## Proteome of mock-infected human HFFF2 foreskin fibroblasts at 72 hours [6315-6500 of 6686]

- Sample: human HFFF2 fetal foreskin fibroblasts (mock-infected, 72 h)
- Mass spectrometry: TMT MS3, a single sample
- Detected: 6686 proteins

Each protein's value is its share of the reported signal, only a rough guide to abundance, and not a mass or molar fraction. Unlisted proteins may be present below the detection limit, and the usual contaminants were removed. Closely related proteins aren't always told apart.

6315. SLC25A19, Mitochondrial thiamine pyrophosphate carrier [Q9HC21]	6.6 ppm
6316. DCAKD, Dephospho-CoA kinase domain-containing protein [Q8WVC6]	6.6 ppm
6317. DNAJC30, DnaJ homolog subfamily C member 30, mitochondrial [Q96LL9]	6.6 ppm
6318. C9orf85, Uncharacterized protein C9orf85 [Q96MD7]	6.6 ppm
6319. KAZN, Kazrin [Q674X7]	6.6 ppm
6320. UBE2J2, Ubiquitin-conjugating enzyme E2 J2 [Q8N2K1]	6.6 ppm
6321. SALL1, Sal-like protein 1 [Q9NSC2]	6.6 ppm
6322. MANEA, Glycoprotein endo-alpha-1,2-mannosidase [Q5SRI9]	6.6 ppm
6323. HDAC8, Histone deacetylase 8 [Q9BY41]	6.6 ppm
6324. ATF7IP, Activating transcription factor 7-interacting protein 1 [Q6VMQ6]	6.5 ppm
6325. IQCB1, IQ calmodulin-binding motif-containing protein 1 [Q15051]	6.5 ppm
6326. QSER1, Glutamine and serine-rich protein 1 [Q2KHR3]	6.5 ppm
6327. IFT70A, Intraflagellar transport protein 70A [Q86WT1]	6.5 ppm
6328. IFI30, Gamma-interferon-inducible lysosomal thiol reductase [P13284]	6.5 ppm
6329. KNL1, Outer kinetochore KNL1 complex subunit KNL1 [Q8NG31]	6.5 ppm
6330. GEMIN2, Gem-associated protein 2 [O14893]	6.5 ppm
6331. GGT3P, Putative glutathione hydrolase 3 proenzyme [A6NGU5]	6.5 ppm
6332. PTGES, Prostaglandin E synthase [O14684]	6.5 ppm
6333. MBIP, MAP3K12-binding inhibitory protein 1 [Q9NS73]	6.5 ppm
6334. TDP1, Tyrosyl-DNA phosphodiesterase 1 [Q9NUW8]	6.5 ppm
6335. KLHL36, Kelch-like protein 36 [Q8N4N3]	6.5 ppm
6336. CXXC1, CXXC-type zinc finger protein 1 [Q9P0U4]	6.5 ppm
6337. ADAMTS12, A disintegrin and metalloproteinase with thrombospondin motifs 12 [P58397]	6.5 ppm
6338. JADE3, Protein Jade-3 [Q92613]	6.5 ppm
6339. ANKRD46, Ankyrin repeat domain-containing protein 46 [Q86W74]	6.4 ppm
6340. CENATAC, Centrosomal AT-AC splicing factor [Q86UT8]	6.4 ppm
6341. KNSTRN, Small kinetochore-associated protein [Q9Y448]	6.4 ppm
6342. CCDC174, Coiled-coil domain-containing protein 174 [Q6PII3]	6.4 ppm
6343. TPRN, Taperin [Q4KMQ1]	6.3 ppm
6344. FHIT, Bis(5'-adenosyl)-triphosphatase [P49789]	6.3 ppm
6345. TFB1M, Dimethyladenosine transferase 1, mitochondrial [Q8WVM0]	6.3 ppm
6346. ANKRD40, Ankyrin repeat domain-containing protein 40 [Q6AI12]	6.3 ppm
6347. FERMT1, Fermitin family homolog 1 [Q9BQL6]	6.3 ppm
6348. CIAO3, Cytosolic iron-sulfur assembly component 3 [Q9H6Q4]	6.3 ppm
6349. TUBB2B, Tubulin beta-2B chain [Q9BVA1]	6.3 ppm
6350. MBP, Myelin basic protein [P02686]	6.3 ppm
6351. GPATCH1, G patch domain-containing protein 1 [Q9BRR8]	6.3 ppm
6352. OXNAD1, Oxidoreductase NAD-binding domain-containing protein 1 [Q96HP4]	6.3 ppm
6353. PDE7A, High affinity 3',5'-cyclic-AMP phosphodiesterase 7A [Q13946]	6.2 ppm
6354. VPS9D1, VPS9 domain-containing protein 1 [Q9Y2B5]	6.2 ppm
6355. MTF1, Metal regulatory transcription factor 1 [Q14872]	6.2 ppm
6356. CASP4, Caspase-4 [P49662]	6.2 ppm
6357. F13A1, Coagulation factor XIII A chain [P00488]	6.2 ppm
6358. GZF1, GDNF-inducible zinc finger protein 1 [Q9H116]	6.1 ppm
6359. RHPN2, Rhophilin-2 [Q8IUC4]	6.1 ppm
6360. ATF6B, Cyclic AMP-dependent transcription factor ATF-6 beta [Q99941]	6.1 ppm
6361. LYSMD1, LysM and putative peptidoglycan-binding domain-containing protein 1 [Q96S90]	6.1 ppm
6362. PJA2, E3 ubiquitin-protein ligase Praja-2 [O43164]	6.1 ppm
6363. GCNT4, Beta-1,3-galactosyl-O-glycosyl-glycoprotein beta-1,6-N-acetylglucosaminyltransferase 4 [Q9P109]	6.1 ppm
6364. CSNK1G1, Casein kinase I isoform gamma-1 [Q9HCP0]	6.1 ppm
6365. DEGS1, Sphingolipid delta(4)-desaturase DES1 [O15121]	6.1 ppm
6366. ENTPD6, Ectonucleoside triphosphate diphosphohydrolase 6 [O75354]	6 ppm
6367. KLHL20, Kelch-like protein 20 [Q9Y2M5]	6 ppm
6368. ZHX2, Zinc fingers and homeoboxes protein 2 [Q9Y6X8]	6 ppm
6369. SELENOF, Selenoprotein F [O60613]	6 ppm
6370. EDEM2, ER degradation-enhancing alpha-mannosidase-like protein 2 [Q9BV94]	6 ppm
6371. SCML2, Sex comb on midleg-like protein 2 [Q9UQR0]	6 ppm
6372. ETNK1, Ethanolamine kinase 1 [Q9HBU6]	6 ppm
6373. TUBB1, Tubulin beta-1 chain [Q9H4B7]	6 ppm
6374. TMEM184B, Transmembrane protein 184B [Q9Y519]	5.9 ppm
6375. SCAPER, S phase cyclin A-associated protein in the endoplasmic reticulum [Q9BY12]	5.9 ppm
6376. ARHGEF5, Rho guanine nucleotide exchange factor 5 [Q12774]	5.9 ppm
6377. RLIM, E3 ubiquitin-protein ligase RLIM [Q9NVW2]	5.9 ppm
6378. PTAR1, Protein prenyltransferase alpha subunit repeat-containing protein 1 [Q7Z6K3]	5.9 ppm
6379. HYCC2, Hyccin 2 [Q8IXS8]	5.9 ppm
6380. TTF1, Transcription termination factor 1 [Q15361]	5.9 ppm
6381. IFI44, Interferon-induced protein 44 [Q8TCB0]	5.8 ppm
6382. SLBP, Histone RNA hairpin-binding protein [Q14493]	5.8 ppm
6383. CCDC127, Coiled-coil domain-containing protein 127 [Q96BQ5]	5.8 ppm
6384. WHAMM, WASP homolog-associated protein with actin, membranes and microtubules [Q8TF30]	5.8 ppm
6385. PYGO2, Pygopus homolog 2 [Q9BRQ0]	5.8 ppm
6386. LYPD3, Ly6/PLAUR domain-containing protein 3 [O95274]	5.8 ppm
6387. DUSP22, Dual specificity protein phosphatase 22 [Q9NRW4]	5.8 ppm
6388. CBX6, Chromobox protein homolog 6 [O95503]	5.8 ppm
6389. RPGR, X-linked retinitis pigmentosa GTPase regulator [Q92834]	5.7 ppm
6390. NUDCD2, NudC domain-containing protein 2 [Q8WVJ2]	5.7 ppm
6391. NDUFAB1, Acyl carrier protein, mitochondrial [O14561]	5.7 ppm
6392. MED13, Mediator of RNA polymerase II transcription subunit 13 [Q9UHV7]	5.7 ppm
6393. CD274, Programmed cell death 1 ligand 1 [Q9NZQ7]	5.7 ppm
6394. KANSL2, KAT8 regulatory NSL complex subunit 2 [Q9H9L4]	5.7 ppm
6395. COX20, Cytochrome c oxidase assembly protein COX20, mitochondrial [Q5RI15]	5.7 ppm
6396. DGKH, Diacylglycerol kinase eta [Q86XP1]	5.6 ppm
6397. PRR3, Proline-rich protein 3 [P79522]	5.6 ppm
6398. AP5Z1, AP-5 complex subunit zeta-1 [O43299]	5.6 ppm
6399. RNF169, E3 ubiquitin-protein ligase RNF169 [Q8NCN4]	5.6 ppm
6400. AMDHD2, N-acetylglucosamine-6-phosphate deacetylase [Q9Y303]	5.6 ppm
6401. BLOC1S5, Biogenesis of lysosome-related organelles complex 1 subunit 5 [Q8TDH9]	5.6 ppm
6402. SERPINB2, Plasminogen activator inhibitor 2 [P05120]	5.6 ppm
6403. HIRIP3, HIRA-interacting protein 3 [Q9BW71]	5.6 ppm
6404. ARHGEF6, Rho guanine nucleotide exchange factor 6 [Q15052]	5.6 ppm
6405. MSANTD2, Myb/SANT-like DNA-binding domain-containing protein 2 [Q6P1R3]	5.6 ppm
6406. TAF6L, TAF6-like RNA polymerase II p300/CBP-associated factor-associated factor 65 kDa subunit 6L [Q9Y6J9]	5.6 ppm
6407. RANBP10, Ran-binding protein 10 [Q6VN20]	5.5 ppm
6408. FOXC2, Forkhead box protein C2 [Q99958]	5.5 ppm
6409. TRPM7, Transient receptor potential cation channel subfamily M member 7 [Q96QT4]	5.5 ppm
6410. WDR20, WD repeat-containing protein 20 [Q8TBZ3]	5.5 ppm
6411. PTCD2, Pentatricopeptide repeat-containing protein 2, mitochondrial [Q8WV60]	5.5 ppm
6412. TNIK, TRAF2 and NCK-interacting protein kinase [Q9UKE5]	5.5 ppm
6413. ZNF414, Zinc finger protein 414 [Q96IQ9]	5.5 ppm
6414. LCMT2, tRNA wybutosine-synthesizing protein 4 [O60294]	5.5 ppm
6415. BST2, Bone marrow stromal antigen 2 [Q10589]	5.5 ppm
6416. OSBPL10, Oxysterol-binding protein-related protein 10 [Q9BXB5]	5.5 ppm
6417. RSPRY1, RING finger and SPRY domain-containing protein 1 [Q96DX4]	5.5 ppm
6418. PLEKHA8, Pleckstrin homology domain-containing family A member 8 [Q96JA3]	5.4 ppm
6419. TMEM38B, Trimeric intracellular cation channel type B [Q9NVV0]	5.4 ppm
6420. ZFYVE26, Zinc finger FYVE domain-containing protein 26 [Q68DK2]	5.4 ppm
6421. OPA3, Optic atrophy 3 protein [Q9H6K4]	5.4 ppm
6422. IGF1R, Insulin-like growth factor 1 receptor [P08069]	5.4 ppm
6423. DPY19L1, Protein C-mannosyl-transferase DPY19L1 [Q2PZI1]	5.4 ppm
6424. TUBGCP5, Gamma-tubulin complex component 5 [Q96RT8]	5.4 ppm
6425. OARD1, ADP-ribose glycohydrolase OARD1 [Q9Y530]	5.4 ppm
6426. UPRT, Uracil phosphoribosyltransferase homolog [Q96BW1]	5.4 ppm
6427. COMMD1, COMM domain-containing protein 1 [Q8N668]	5.4 ppm
6428. LIFR, Leukemia inhibitory factor receptor [P42702]	5.3 ppm
6429. RPP25L, Ribonuclease P protein subunit p25-like protein [Q8N5L8]	5.3 ppm
6430. PCLAF, PCNA-associated factor [Q15004]	5.3 ppm
6431. PHRF1, PHD and RING finger domain-containing protein 1 [Q9P1Y6]	5.3 ppm
6432. PHF20, PHD finger protein 20 [Q9BVI0]	5.3 ppm
6433. XIAP, E3 ubiquitin-protein ligase XIAP [P98170]	5.3 ppm
6434. FLI1, Friend leukemia integration 1 transcription factor [Q01543]	5.3 ppm
6435. ULK1, Serine/threonine-protein kinase ULK1 [O75385]	5.2 ppm
6436. NGFR, Tumor necrosis factor receptor superfamily member 16 [P08138]	5.2 ppm
6437. SPAG5, Sperm-associated antigen 5 [Q96R06]	5.2 ppm
6438. NEDD4L, E3 ubiquitin-protein ligase NEDD4-like [Q96PU5]	5.2 ppm
6439. CTU1, Cytoplasmic tRNA 2-thiolation protein 1 [Q7Z7A3]	5.2 ppm
6440. EEPD1, Endonuclease/exonuclease/phosphatase family domain-containing protein 1 [Q7L9B9]	5.2 ppm
6441. NCAPH2, Condensin-2 complex subunit H2 [Q6IBW4]	5.2 ppm
6442. CRY1, Cryptochrome-1 [Q16526]	5.2 ppm
6443. KIAA1671, Uncharacterized protein KIAA1671 [Q9BY89]	5.2 ppm
6444. BCL7A, B-cell CLL/lymphoma 7 protein family member A [Q4VC05]	5.1 ppm
6445. SSBP3, Single-stranded DNA-binding protein 3 [Q9BWW4]	5.1 ppm
6446. ALDH1A3, Retinaldehyde dehydrogenase 3 [P47895]	5.1 ppm
6447. FANCI, Fanconi anemia group I protein [Q9NVI1]	5.1 ppm
6448. CEP152, Centrosomal protein of 152 kDa [O94986]	5.1 ppm
6449. CHSY3, Chondroitin sulfate synthase 3 [Q70JA7]	5.1 ppm
6450. BRCA2, Breast cancer type 2 susceptibility protein [P51587]	5.1 ppm
6451. HABP2, Factor VII-activating protease [Q14520]	5.1 ppm
6452. TBPL1, TATA box-binding protein-like 1 [P62380]	5.1 ppm
6453. ARHGEF16, Rho guanine nucleotide exchange factor 16 [Q5VV41]	5.1 ppm
6454. CWC25, Pre-mRNA-splicing factor CWC25 homolog [Q9NXE8]	5.1 ppm
6455. KLF4, Krueppel-like factor 4 [O43474]	5.1 ppm
6456. POLA2, DNA polymerase alpha subunit B [Q14181]	5 ppm
6457. CEP104, Centrosomal protein of 104 kDa [O60308]	5 ppm
6458. LCOR, Ligand-dependent corepressor [Q96JN0]	5 ppm
6459. ZNHIT2, Zinc finger HIT domain-containing protein 2 [Q9UHR6]	5 ppm
6460. CHD6, Chromodomain-helicase-DNA-binding protein 6 [Q8TD26]	5 ppm
6461. PHLPP2, PH domain leucine-rich repeat-containing protein phosphatase 2 [Q6ZVD8]	5 ppm
6462. GPX3, Glutathione peroxidase 3 [P22352]	5 ppm
6463. NAA40, N-alpha-acetyltransferase 40 [Q86UY6]	4.9 ppm
6464. EPM2AIP1, EPM2A-interacting protein 1 [Q7L775]	4.9 ppm
6465. PMAIP1, Phorbol-12-myristate-13-acetate-induced protein 1 [Q13794]	4.9 ppm
6466. MLLT10, Protein AF-10 [P55197]	4.9 ppm
6467. KIF20B, Kinesin-like protein KIF20B [Q96Q89]	4.9 ppm
6468. ALX4, Homeobox protein aristaless-like 4 [Q9H161]	4.9 ppm
6469. CHAC2, Glutathione-specific gamma-glutamylcyclotransferase 2 [Q8WUX2]	4.9 ppm
6470. FICD, Protein adenylyltransferase FICD [Q9BVA6]	4.9 ppm
6471. CCNC, Cyclin-C [P24863]	4.9 ppm
6472. COQ10B, Coenzyme Q-binding protein COQ10 homolog B, mitochondrial [Q9H8M1]	4.9 ppm
6473. CAMLG, Guided entry of tail-anchored proteins factor CAMLG [P49069]	4.8 ppm
6474. SPINDOC, Spindlin interactor and repressor of chromatin-binding protein [Q9BUA3]	4.8 ppm
6475. MFSD10, Major facilitator superfamily domain-containing protein 10 [Q14728]	4.8 ppm
6476. HAUS7, HAUS augmin-like complex subunit 7 [Q99871]	4.8 ppm
6477. WDR53, WD repeat-containing protein 53 [Q7Z5U6]	4.8 ppm
6478. RPS6KA5, Ribosomal protein S6 kinase alpha-5 [O75582]	4.8 ppm
6479. TGFBR1, TGF-beta receptor type-1 [P36897]	4.8 ppm
6480. RGS12, Regulator of G-protein signaling 12 [O14924]	4.7 ppm
6481. PGAP1, GPI inositol-deacylase [Q75T13]	4.7 ppm
6482. NGRN, Neugrin [Q9NPE2]	4.7 ppm
6483. TSHZ3, Teashirt homolog 3 [Q63HK5]	4.7 ppm
6484. MED20, Mediator of RNA polymerase II transcription subunit 20 [Q9H944]	4.7 ppm
6485. RAB3A, Ras-related protein Rab-3A [P20336]	4.7 ppm
6486. MCFD2, Multiple coagulation factor deficiency protein 2 [Q8NI22]	4.7 ppm
6487. ABHD4, (Lyso)-N-acylphosphatidylethanolamine lipase [Q8TB40]	4.7 ppm
6488. SERF1A, Small EDRK-rich factor 1 [O75920]	4.6 ppm
6489. MED7, Mediator of RNA polymerase II transcription subunit 7 [O43513]	4.6 ppm
6490. PDK3, [Pyruvate dehydrogenase (acetyl-transferring)] kinase isozyme 3, mitochondrial [Q15120]	4.6 ppm
6491. SCNM1, Sodium channel modifier 1 [Q9BWG6]	4.6 ppm
6492. GRAMD1A, Protein Aster-A [Q96CP6]	4.6 ppm
6493. KDM6A, Lysine-specific demethylase 6A [O15550]	4.6 ppm
6494. KMT2D, Histone-lysine N-methyltransferase 2D [O14686]	4.6 ppm
6495. OCLN, Occludin [Q16625]	4.6 ppm
6496. GINS1, DNA replication complex GINS protein PSF1 [Q14691]	4.5 ppm
6497. LDAH, Lipid droplet-associated hydrolase [Q9H6V9]	4.5 ppm
6498. MCC, Colorectal mutant cancer protein [P23508]	4.5 ppm
6499. NOA1, Nitric oxide-associated protein 1 [Q8NC60]	4.5 ppm
6500. AGPAT5, 1-acyl-sn-glycerol-3-phosphate acyltransferase epsilon [Q9NUQ2]	4.5 ppm